# Felis catus RPL32 60S ribosomal protein L32

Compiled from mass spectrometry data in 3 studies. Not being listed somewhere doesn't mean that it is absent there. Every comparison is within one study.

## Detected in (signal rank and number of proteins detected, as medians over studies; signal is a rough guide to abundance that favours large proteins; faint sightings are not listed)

• connective tissue  rank 500 of 1800 (1 study)
• oocytes  rank 1400 of 3200 (1 study)
• renal medulla  rank 1300 of 2400 (1 study)
• renal cortex  rank 1700 of 2600 (1 study)